== Francisella tularensis FTN_0072 (LPS fatty acid acyltransferase) ==

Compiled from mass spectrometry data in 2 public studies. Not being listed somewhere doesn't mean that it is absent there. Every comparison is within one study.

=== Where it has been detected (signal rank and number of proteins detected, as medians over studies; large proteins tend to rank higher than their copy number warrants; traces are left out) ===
- cultured cells: #760 of 1300 (1 study)

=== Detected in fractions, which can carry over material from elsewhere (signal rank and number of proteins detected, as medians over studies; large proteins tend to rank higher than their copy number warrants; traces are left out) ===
- cultured cells, membranes: #260 of 1100 (1 study)

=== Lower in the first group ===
- membrane-enriched fraction of Francisella tularensis subsp. novicida U112 cultures; lpxD1 null mutant vs wild type, both at 18 °C: 1.7× (n=3)
- membrane-enriched fraction of Francisella tularensis subsp. novicida U112 cultures; lpxD1 null mutant vs wild type, both at 21 °C: 2.5× (n=3)
- membrane-enriched fraction of Francisella tularensis subsp. novicida U112 cultures; lpxD1 null mutant vs wild type, both at 25 °C: 1.7× (n=3)